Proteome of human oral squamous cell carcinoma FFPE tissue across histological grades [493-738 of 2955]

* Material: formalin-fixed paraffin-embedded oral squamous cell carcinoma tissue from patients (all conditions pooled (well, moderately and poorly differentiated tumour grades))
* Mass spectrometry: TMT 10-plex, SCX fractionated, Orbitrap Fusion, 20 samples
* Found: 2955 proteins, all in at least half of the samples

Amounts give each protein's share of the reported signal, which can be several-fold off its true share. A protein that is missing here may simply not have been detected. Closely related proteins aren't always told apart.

XP_006714759.1#CAST#831#PREDICTED: calpastatin isoform X1 (578810573): 0.032%; XP_011513901.1#EIF3B#8662#PREDICTED: eukaryotic translation initiation factor 3 subunit B isoform X1 (767945997): 0.032%; XP_011543364.1#NUMA1#4926#PREDICTED: nuclear mitotic apparatus protein 1 isoform X1 (767968258): 0.031%; NP_001243211.1#KRT8#3856#keratin, type II cytoskeletal 8 isoform 1 (372466572): 0.031%; NP_000974.1#RPL22#6146#60S ribosomal protein L22 (4506613): 0.031%; NP_001292553.1#CALM2#805#calmodulin isoform 1 (779176942): 0.031%; NP_000445.1#SOD1#6647#superoxide dismutase (4507149): 0.031%; NP_004090.4#STOM#2040#erythrocyte band 7 integral membrane protein isoform a (38016911): 0.031%; XP_011524374.1#CNDP2#55748#PREDICTED: cytosolic non-specific dipeptidase isoform X1 (767998954): 0.031%; NP_066932.1#TMSB4X#7114#thymosin beta-4 (11056061): 0.031%; NP_000989.1#RPL37A#6168#60S ribosomal protein L37a (4506643): 0.031%; NP_005219.2#EGFR#1956#epidermal growth factor receptor isoform a precursor (29725609): 0.031%; NP_002583.1#PCNA#5111#proliferating cell nuclear antigen (4505641): 0.03%; NP_005808.3#PLIN3#10226#perilipin-3 isoform 1 (255958282): 0.03%; NP_001310911.1#CTNNA1#1495#catenin alpha-1 isoform 1 (1022434686): 0.03%.
NP_055121.1#RTCB#51493#tRNA-splicing ligase RtcB homolog (7657015): 0.03%; NP_057004.1#RPS27L#51065#40S ribosomal protein S27-like (7705706): 0.03%; NP_001139699.1#RPS20#6224#40S ribosomal protein S20 isoform 1 (226246671): 0.03%; NP_001308400.1#THRAP3#9967#thyroid hormone receptor-associated protein 3 isoform 1 (1009287565): 0.03%; NP_008850.1#SERPINB3#6317#serpin B3 (5902072): 0.03%; NP_057371.2#HP1BP3#50809#heterochromatin protein 1-binding protein 3 (56676330): 0.03%; XP_016870505.1#SET#6418#PREDICTED: protein SET isoform X2 (1034670968): 0.03%; NP_002793.2#PSMC1#5700#26S protease regulatory subunit 4 (24430151): 0.03%; NP_002159.2#IDH2#3418#isocitrate dehydrogenase (28178832): 0.03%; NP_150241.2#PML#5371#protein PML isoform 1 (67089149): 0.029%; NP_036475.3#NNT#23530#NAD(P) transhydrogenase, mitochondrial (122939155): 0.029%; NP_001269316.1#IDH1#3417#isocitrate dehydrogenase (538917681): 0.029%; XP_011537491.1#LDB3#11155#PREDICTED: LIM domain-binding protein 3 isoform X6 (767961365): 0.029%; NP_001007074.1#RPL32#6161#60S ribosomal protein L32 (55743128): 0.029%; NP_000177.2#CFH#3075#complement factor H isoform a precursor (62739186): 0.029%.
NP_003237.2#THBS1#7057#thrombospondin-1 precursor (40317626): 0.029%; NP_653218.1#HSPB6#126393#heat shock protein beta-6 (21389433): 0.029%; NP_000473.2#APOA4#337#apolipoprotein A-IV precursor (71773110): 0.029%; XP_005257602.2#RNF213#57674#PREDICTED: E3 ubiquitin-protein ligase RNF213 isoform X1 (578831186): 0.029%; NP_001019.1#RPS25#6230#40S ribosomal protein S25 (4506707): 0.029%; NP_001026854.1#SRSF7#6432#serine/arginine-rich splicing factor 7 isoform 1 (72534660): 0.029%; NP_057212.1#COPG1#22820#coatomer subunit gamma-1 (11559929): 0.029%; XP_005266335.1#ESD#2098#PREDICTED: S-formylglutathione hydrolase isoform X1 (530402140): 0.029%; NP_000058.1#CA2#760#carbonic anhydrase 2 isoform 1 (4557395): 0.029%; NP_001137534.1#COPB1#1315#coatomer subunit beta (221316632): 0.029%; NP_001193814.1#CTNND1#1500#catenin delta-1 isoform 1AC (332688210): 0.028%; NP_001305051.1#AK1#203#adenylate kinase isoenzyme 1 isoform 2 (970259878): 0.028%; NP_001245367.1#TARS#6897#threonine--tRNA ligase, cytoplasmic isoform 2 (386642862): 0.028%; NP_004209.2#RAB11B#9230#ras-related protein Rab-11B (190358517): 0.028%; NP_006187.2#PCBP1#5093#poly(rC)-binding protein 1 (222352151): 0.028%.
NP_000333.1#SLC4A1#6521#band 3 anion transport protein (4507021): 0.028%; NP_001020276.1#CSNK1A1#1452#casein kinase I isoform alpha isoform 1 (68303575): 0.028%; NP_004588.1#SNRPD2#6633#small nuclear ribonucleoprotein Sm D2 isoform 1 (4759158): 0.028%; NP_003272.3#TNNI1#7135#troponin I, slow skeletal muscle (56682969): 0.028%; NP_003236.3#TGM3#7053#protein-glutamine gamma-glutamyltransferase E (189458821): 0.028%; NP_006784.1#PRDX3#10935#thioredoxin-dependent peroxide reductase, mitochondrial isoform a precursor (5802974): 0.028%; NP_006160.1#NNMT#4837#nicotinamide N-methyltransferase (5453790): 0.028%; NP_001021.1#RPS27#6232#40S ribosomal protein S27 (4506711): 0.028%; NP_004484.1#HSD17B10#3028#3-hydroxyacyl-CoA dehydrogenase type-2 isoform 1 (4758504): 0.028%; NP_000476.1#APRT#353#adenine phosphoribosyltransferase isoform a (4502171): 0.028%; NP_056229.2#RPL36#25873#60S ribosomal protein L36 (16117794): 0.027%; NP_002796.4#PSMC5#5705#26S protease regulatory subunit 8 isoform 1 (24497435): 0.027%; NP_005712.1#ACTR3#10096#actin-related protein 3 isoform 1 (5031573): 0.027%; NP_067022.1#SQRDL#58472#sulfide:quinone oxidoreductase, mitochondrial (10864011): 0.027%; XP_011517227.1#FAM129B#64855#PREDICTED: niban-like protein 1 isoform X2 (767958073): 0.027%.
NP_002798.2#PSMD1#5707#26S proteasome non-ATPase regulatory subunit 1 isoform 1 (25777600): 0.027%; NP_001098707.1#CORO1C#23603#coronin-1C isoform a (157412328): 0.027%; NP_003391.1#XPO1#7514#exportin-1 (4507943): 0.027%; NP_006057.1#AKR1A1#10327#alcohol dehydrogenase (5174391): 0.027%; NP_001121113.1#LAMB3#3914#laminin subunit beta-3 precursor (189083719): 0.027%; NP_002152.2#IARS#3376#isoleucine--tRNA ligase, cytoplasmic (94721241): 0.027%; NP_005207.2#DDOST#1650#dolichyl-diphosphooligosaccharide--protein glycosyltransferase 48 kDa subunit precursor (20070197): 0.027%; XP_005260099.1#TPM4#7171#PREDICTED: tropomyosin alpha-4 chain isoform X3 (530415128): 0.027%; NP_065174.1#CORO1B#57175#coronin-1B (14149734): 0.027%; NP_056461.1#RAP1B#5908#ras-related protein Rap-1b isoform 1 precursor (7661678): 0.027%; NP_005708.1#ARPC5#10092#actin-related protein 2/3 complex subunit 5 isoform 1 (5031593): 0.027%; NP_001287783.1#DCD#117159#dermcidin isoform 2 preproprotein (665505971): 0.027%; NP_005713.1#ACTR2#10097#actin-related protein 2 isoform b (5031571): 0.027%; NP_542408.1#DYNLL2#140735#dynein light chain 2, cytoplasmic (18087855): 0.026%; NP_057366.2#AK3#50808#GTP:AMP phosphotransferase AK3, mitochondrial isoform a (19923437): 0.026%.
NP_057103.2#LUC7L2#51631#putative RNA-binding protein Luc7-like 2 isoform 1 (116812577): 0.026%; NP_002097.1#H2AFZ#3015#histone H2A.Z (4504255): 0.026%; NP_000087.1#CP#1356#ceruloplasmin precursor (4557485): 0.026%; NP_000652.2#RPL9#6133#60S ribosomal protein L9 (15431303): 0.026%; NP_001015.1#RPS21#6227#40S ribosomal protein S21 (4506699): 0.026%; NP_001651.1#ARF4#378#ADP-ribosylation factor 4 (4502205): 0.026%; NP_005176.1#CALML3#810#calmodulin-like protein 3 (4885111): 0.026%; NP_005753.1#TRIM28#10155#transcription intermediary factor 1-beta (5032179): 0.026%; NP_002256.2#KPNB1#3837#importin subunit beta-1 isoform 1 (19923142): 0.026%; XP_016884719.1#PRDX4#10549#PREDICTED: peroxiredoxin-4 isoform X1 (1034673396): 0.026%; XP_016867690.1#LAMB1#3912#PREDICTED: laminin subunit beta-1 isoform X1 (1034655603): 0.026%; NP_001003.1#RPS8#6202#40S ribosomal protein S8 (4506743): 0.026%; NP_001027454.1#TMPO#7112#thymopoietin isoform beta (73760405): 0.026%; NP_005073.2#TRIM25#7706#E3 ubiquitin/ISG15 ligase TRIM25 (68160937): 0.026%; NP_001935.2#DSG3#1830#desmoglein-3 preproprotein (119964718): 0.026%.
XP_005249419.1#VARS#7407#PREDICTED: valine--tRNA ligase isoform X1 (530382523): 0.026%; NP_006301.3#NPEPPS#9520#puromycin-sensitive aminopeptidase (158937236): 0.026%; NP_002957.1#S100A10#6281#protein S100-A10 (4506761): 0.026%; NP_001186284.1#RPL17-C18orf32#100526842#RPL17-C18orf32 protein isoform 1 (313569822): 0.026%; NP_004512.1#KIF5B#3799#kinesin-1 heavy chain (4758648): 0.026%; NP_002284.3#LAMC1#3915#laminin subunit gamma-1 precursor (145309326): 0.026%; NP_036565.2#SF3B1#23451#splicing factor 3B subunit 1 isoform 1 (54112117): 0.026%; XP_005252002.1#GSN#2934#PREDICTED: gelsolin isoform X5 (530391028): 0.025%; NP_000485.3#COL17A1#1308#collagen alpha-1(XVII) chain (119829187): 0.025%; NP_001014436.1#DBNL#28988#drebrin-like protein isoform b (62198235): 0.025%; XP_016869032.1#FAM49B#51571#PREDICTED: protein FAM49B isoform X1 (1034660621): 0.025%; NP_004025.1#ANXA7#310#annexin A7 isoform 2 (4809279): 0.025%; NP_006806.1#TMED2#10959#transmembrane emp24 domain-containing protein 2 isoform 1 precursor (5803149): 0.025%; NP_002038.2#GARS#2617#glycine--tRNA ligase isoform 1 precursor (116805340): 0.025%; NP_001129676.1#RCC2#55920#protein RCC2 (209969703): 0.025%.
NP_001976.1#ETFB#2109#electron transfer flavoprotein subunit beta isoform 1 (4503609): 0.025%; NP_065723.1#S100A14#57402#protein S100-A14 (10190712): 0.025%; NP_078932.2#COLGALT1#79709#procollagen galactosyltransferase 1 precursor (31377697): 0.025%; NP_003121.1#SRI#6717#sorcin isoform A (4507207): 0.025%; XP_016864476.1#SUB1#10923#PREDICTED: activated RNA polymerase II transcriptional coactivator p15 isoform X1 (1034643401): 0.024%; NP_060037.3#NAGK#55577#N-acetyl-D-glucosamine kinase (295844834): 0.024%; NP_004613.1#TSN#7247#translin isoform 1 (4759270): 0.024%; NP_001008275.2#TRIM72#493829#tripartite motif-containing protein 72 (270265876): 0.024%; NP_036226.1#PRDX5#25824#peroxiredoxin-5, mitochondrial isoform a precursor (6912238): 0.024%; NP_066952.1#PPA1#5464#inorganic pyrophosphatase (11056044): 0.024%; NP_000010.1#ACAT1#38#acetyl-CoA acetyltransferase, mitochondrial precursor (4557237): 0.024%; XP_005259654.1#PTBP1#5725#PREDICTED: polypyrimidine tract-binding protein 1 isoform X1 (530425325): 0.024%; XP_016876767.1#KTN1#3895#PREDICTED: kinectin isoform X1 (1034587017): 0.024%; NP_001619.1#AKR1B1#231#aldose reductase (4502049): 0.024%; NP_001265432.1#STT3A#3703#dolichyl-diphosphooligosaccharide--protein glycosyltransferase subunit STT3A isoform a (511630715): 0.024%.
NP_003783.1#EDF1#8721#endothelial differentiation-related factor 1 isoform alpha (4503453): 0.024%; NP_001630.1#APCS#325#serum amyloid P-component precursor (4502133): 0.024%; NP_001073027.1#HNRNPUL2#221092#heterogeneous nuclear ribonucleoprotein U-like protein 2 (118601081): 0.024%; XP_011527602.1#NSFL1C#55968#PREDICTED: NSFL1 cofactor p47 isoform X1 (768014078): 0.024%; NP_000983.1#RPL29#6159#60S ribosomal protein L29 (4506629): 0.024%; NP_001646.2#ARCN1#372#coatomer subunit delta isoform 1 (11863154): 0.024%; NP_056107.1#ESYT1#23344#extended synaptotagmin-1 isoform 2 (14149680): 0.024%; NP_060979.2#LRRC59#55379#leucine-rich repeat-containing protein 59 (40254924): 0.023%; XP_016855583.1#NUDC#10726#PREDICTED: nuclear migration protein nudC isoform X1 (1034554830): 0.023%; NP_002070.1#GOT1#2805#aspartate aminotransferase, cytoplasmic (4504067): 0.023%; NP_001616.1#AK2#204#adenylate kinase 2, mitochondrial isoform a (4502013): 0.023%; NP_937859.1#SNRPB#6628#small nuclear ribonucleoprotein-associated proteins B and B' isoform B' (38150007): 0.023%; NP_060760.2#PGM2#55276#phosphoglucomutase-2 (63055049): 0.023%; NP_061485.1#RAC1#5879#ras-related C3 botulinum toxin substrate 1 isoform Rac1b (9845509): 0.023%; NP_006017.1#H1FX#8971#histone H1x (5174449): 0.023%.
NP_077310.1#TMEM43#79188#transmembrane protein 43 (13236587): 0.023%; NP_055317.1#PRPF19#27339#pre-mRNA-processing factor 19 (7657381): 0.023%; NP_001311048.1#CYFIP1#23191#cytoplasmic FMR1-interacting protein 1 1287 isoform c (1022943302): 0.023%; NP_001166925.1#PDHA1#5160#pyruvate dehydrogenase E1 component subunit alpha, somatic form, mitochondrial isoform 2 precursor (291084742): 0.023%; XP_016876581.1#FKBP3#2287#PREDICTED: peptidyl-prolyl cis-trans isomerase FKBP3 isoform X1 (1034586477): 0.023%; XP_005264612.1#CAD#790#PREDICTED: CAD protein isoform X1 (530368092): 0.023%; NP_000995.1#RPLP2#6181#60S acidic ribosomal protein P2 (4506671): 0.023%; NP_001003796.1#SNU13#4809#NHP2-like protein 1 (51317376): 0.023%; NP_001309365.1#HNRNPH3#3189#heterogeneous nuclear ribonucleoprotein H3 isoform a (1016841132): 0.023%; NP_002767.2#KLK10#5655#kallikrein-10 preproprotein (22208982): 0.023%; XP_005253946.1#OAS3#4940#PREDICTED: 2'-5'-oligoadenylate synthase 3 isoform X1 (530401316): 0.023%; XP_016868887.1#EIF3E#3646#PREDICTED: eukaryotic translation initiation factor 3 subunit E isoform X1 (1034660207): 0.023%; NP_000687.3#ALDH9A1#223#4-trimethylaminobutyraldehyde dehydrogenase (115387104): 0.022%; XP_016859290.1#GFPT1#2673#PREDICTED: glutamine--fructose-6-phosphate aminotransferase [isomerizing] 1 isoform X1 (1034613074): 0.022%; NP_005561.1#LMAN1#3998#protein ERGIC-53 precursor (5031873): 0.022%.
NP_003270.1#TNNC2#7125#troponin C, skeletal muscle (4507617): 0.022%; NP_001005360.1#DNM2#1785#dynamin-2 isoform 1 (56549121): 0.022%; NP_001186797.1#GLRX3#10539#glutaredoxin-3 isoform 1 (315467838): 0.022%; NP_000629.3#VTN#7448#vitronectin precursor (88853069): 0.022%; NP_006494.1#PSMC4#5704#26S protease regulatory subunit 6B isoform 1 (5729991): 0.022%; NP_001830.1#CNN3#1266#calponin-3 isoform 1 (4502923): 0.022%; NP_005326.2#HCLS1#3059#hematopoietic lineage cell-specific protein isoform 1 (167234422): 0.022%; NP_002794.1#PSMC2#5701#26S protease regulatory subunit 7 isoform 1 (4506209): 0.022%; NP_002865.1#RAD23B#5887#UV excision repair protein RAD23 homolog B isoform 1 (4506387): 0.022%; NP_536859.1#PTPN6#5777#tyrosine-protein phosphatase non-receptor type 6 isoform 3 (18104993): 0.022%; NP_006266.2#SRSF6#6431#serine/arginine-rich splicing factor 6 (20127499): 0.022%; NP_001527.3#PRMT1#3276#protein arginine N-methyltransferase 1 isoform 1 (154759421): 0.022%; NP_036457.1#MAPRE1#22919#microtubule-associated protein RP/EB family member 1 (6912494): 0.022%; NP_068814.2#HSPA2#3306#heat shock-related 70 kDa protein 2 (13676857): 0.022%; XP_016857363.1#PTGFRN#5738#PREDICTED: prostaglandin F2 receptor negative regulator isoform X1 (1034560423): 0.022%.
NP_002806.2#PSMD11#5717#26S proteasome non-ATPase regulatory subunit 11 (28872725): 0.022%; NP_002892.1#RCN1#5954#reticulocalbin-1 precursor (4506455): 0.022%; NP_066272.1#PDLIM1#9124#PDZ and LIM domain protein 1 (13994151): 0.022%; NP_004246.2#COX5A#9377#cytochrome c oxidase subunit 5A, mitochondrial precursor (190885499): 0.021%; NP_006398.1#ARL6IP5#10550#PRA1 family protein 3 (5453704): 0.021%; NP_003013.1#SH3BGRL#6451#SH3 domain-binding glutamic acid-rich-like protein (4506925): 0.021%; NP_001596.2#AARS#16#alanine--tRNA ligase, cytoplasmic (109148542): 0.021%; NP_054891.2#PHPT1#29085#14 kDa phosphohistidine phosphatase isoform 3 (24475861): 0.021%; XP_011525231.1#SBSN#374897#PREDICTED: suprabasin isoform X1 (768008968): 0.021%; NP_003923.2#ST13#6767#hsc70-interacting protein isoform 1 (19923193): 0.021%; NP_006319.1#RBM14#10432#RNA-binding protein 14 isoform 1 (5454064): 0.021%; NP_055018.2#AP2A1#160#AP-2 complex subunit alpha-1 isoform 1 (19913414): 0.021%; NP_003007.2#SRSF2#6427#serine/arginine-rich splicing factor 2 (47271443): 0.021%; NP_001171488.1#DBI#1622#acyl-CoA-binding protein isoform 4 (295849266): 0.021%; NP_001229820.1#CSDE1#7812#cold shock domain-containing protein E1 isoform 4 (338968930): 0.021%.
NP_001243284.1#UBE2L3#7332#ubiquitin-conjugating enzyme E2 L3 isoform 4 (373432684): 0.021%; NP_001933.2#DSG1#1828#desmoglein-1 preproprotein (119703744): 0.021%; NP_006347.1#ATP5H#10476#ATP synthase subunit d, mitochondrial isoform a (5453559): 0.021%; NP_009207.2#CBX3#11335#chromobox protein homolog 3 (15082258): 0.021%; NP_002782.1#PSMA6#5687#proteasome subunit alpha type-6 isoform a (23110944): 0.021%; NP_001188267.1#SAFB#6294#scaffold attachment factor B1 isoform 1 (321267469): 0.021%; NP_003133.1#SSB#6741#lupus La protein (10835067): 0.021%; NP_006391.1#DCTN2#10540#dynactin subunit 2 isoform 1 (5453629): 0.021%; XP_005245184.1#IFI16#3428#PREDICTED: gamma-interferon-inducible protein 16 isoform X1 (530364640): 0.021%; NP_066997.3#CCAR2#57805#cell cycle and apoptosis regulator protein 2 (24432106): 0.021%; NP_001265393.1#DNM1L#10059#dynamin-1-like protein isoform 5 (510937025): 0.021%; XP_006724053.1#GART#2618#PREDICTED: trifunctional purine biosynthetic protein adenosine-3 isoform X1 (578836508): 0.021%; XP_016870579.1#TPM2#7169#PREDICTED: tropomyosin beta chain isoform X2 (1034671183): 0.02%; NP_037473.3#OLA1#29789#obg-like ATPase 1 isoform 1 (58761500): 0.02%; NP_060676.2#VPS35#55737#vacuolar protein sorting-associated protein 35 (17999541): 0.02%.
NP_001287750.1#EIF4B#1975#eukaryotic translation initiation factor 4B isoform 1 (664805999): 0.02%; NP_001306008.1#HMGA1#3159#high mobility group protein HMG-I/HMG-Y isoform a (977380210): 0.02%; XP_016858330.1#VAMP3#9341#PREDICTED: vesicle-associated membrane protein 3 isoform X1 (1034563421): 0.02%; NP_005727.1#ACTR1A#10121#alpha-centractin (5031569): 0.02%; NP_001295155.1#RPS15#6209#40S ribosomal protein S15 isoform 1 (815891093): 0.02%; NP_057224.2#TPPP3#51673#tubulin polymerization-promoting protein family member 3 (56676375): 0.02%; NP_002780.1#PSMA4#5685#proteasome subunit alpha type-4 isoform 1 (4506185): 0.02%; XP_011521134.1#DDX19B#11269#PREDICTED: ATP-dependent RNA helicase DDX19B isoform X1 (767989318): 0.02%; NP_001129490.1#EPHX1#2052#epoxide hydrolase 1 (209862837): 0.02%; NP_002721.1#PRKACA#5566#cAMP-dependent protein kinase catalytic subunit alpha isoform Calpha1 (4506055): 0.02%; NP_001244120.1#DDX6#1656#probable ATP-dependent RNA helicase DDX6 (380692342): 0.02%; NP_002606.3#SERPINF1#5176#pigment epithelium-derived factor precursor (39725934): 0.02%; NP_115914.1#TUBB6#84617#tubulin beta-6 chain isoform 1 (14210536): 0.02%; NP_054733.2#SNRNP200#23020#U5 small nuclear ribonucleoprotein 200 kDa helicase (40217847): 0.02%; NP_001222.3#CASQ1#844#calsequestrin-1 precursor (227430327): 0.02%.
NP_006550.1#KHDRBS1#10657#KH domain-containing, RNA-binding, signal transduction-associated protein 1 isoform 1 (5730027): 0.02%; NP_001186913.1#NDUFS1#4719#NADH-ubiquinone oxidoreductase 75 kDa subunit, mitochondrial isoform 5 (316983160): 0.02%; XP_005267319.1#SEC23A#10484#PREDICTED: protein transport protein Sec23A isoform X1 (530402948): 0.02%; NP_000512.1#HEXB#3074#beta-hexosaminidase subunit beta isoform 1 preproprotein (4504373): 0.02%; NP_055545.1#MLEC#9761#malectin isoform1 precursor (7661948): 0.019%; NP_008977.1#EMILIN1#11117#EMILIN-1 precursor (5901944): 0.019%; NP_002023.2#FTH1#2495#ferritin heavy chain (56682959): 0.019%; NP_001304106.1#CHCHD3#54927#MICOS complex subunit MIC19 isoform 1 (953768340): 0.019%; NP_057395.1#ATPIF1#93974#ATPase inhibitor, mitochondrial isoform 1 precursor (7705927): 0.019%; NP_002624.2#PGM1#5236#phosphoglucomutase-1 isoform 1 (21361621): 0.019%; NP_055555.1#EIF4A3#9775#eukaryotic initiation factor 4A-III (7661920): 0.019%; XP_011507362.1#ADAR#103#PREDICTED: double-stranded RNA-specific adenosine deaminase isoform X1 (767908086): 0.019%; NP_000981.1#RPL27A#6157#60S ribosomal protein L27a (4506625): 0.019%; NP_849193.1#STT3B#201595#dolichyl-diphosphooligosaccharide--protein glycosyltransferase subunit STT3B (30578410): 0.019%; NP_002423.1#MNDA#4332#myeloid cell nuclear differentiation antigen (4505227): 0.019%.
NP_006833.2#SF3B2#10992#splicing factor 3B subunit 2 (55749531): 0.019%; NP_002829.3#PTPRC#5788#receptor-type tyrosine-protein phosphatase C isoform 1 precursor (392307007): 0.019%; NP_115497.4#MAGT1#84061#magnesium transporter protein 1 (215983058): 0.019%; XP_005264641.1#DYSF#8291#PREDICTED: dysferlin isoform X1 (530368154): 0.019%; NP_065393.1#RTN4#57142#reticulon-4 isoform A (24431935): 0.019%; NP_001688.1#ATP5O#539#ATP synthase subunit O, mitochondrial precursor (4502303): 0.019%; NP_000535.3#TAP2#6891#antigen peptide transporter 2 isoform 1 (73747915): 0.019%; XP_011518367.1#ILK#3611#PREDICTED: integrin-linked protein kinase isoform X1 (767965806): 0.019%; NP_001035809.1#ABCE1#6059#ATP-binding cassette sub-family E member 1 (108773784): 0.019%; XP_011523401.1#FKBP10#60681#PREDICTED: peptidyl-prolyl cis-trans isomerase FKBP10 isoform X1 (767995517): 0.019%; NP_055217.2#UQCRQ#27089#cytochrome b-c1 complex subunit 8 (83367083): 0.019%; NP_055866.1#ERP44#23071#endoplasmic reticulum resident protein 44 precursor (52487191): 0.019%; NP_006364.2#VAT1#10493#synaptic vesicle membrane protein VAT-1 homolog (18379349): 0.019%; NP_002800.2#PSMD3#5709#26S proteasome non-ATPase regulatory subunit 3 (25777612): 0.019%; NP_001854.1#COX6B1#1340#cytochrome c oxidase subunit 6B1 (4502985): 0.018%.
NP_002860.2#RAB6A#5870#ras-related protein Rab-6A isoform a (19923231): 0.018%; NP_000405.1#HSD17B4#3295#peroxisomal multifunctional enzyme type 2 isoform 2 (4504505): 0.018%; NP_001155291.1#MYO1B#4430#unconventional myosin-Ib isoform 1 (240120050): 0.018%; NP_002778.1#PSMA2#5683#proteasome subunit alpha type-2 (4506181): 0.018%; NP_002719.3#PRG2#5553#bone marrow proteoglycan isoform 1 preproprotein (46276889): 0.018%; NP_000884.1#KNG1#3827#kininogen-1 isoform 2 precursor (4504893): 0.018%.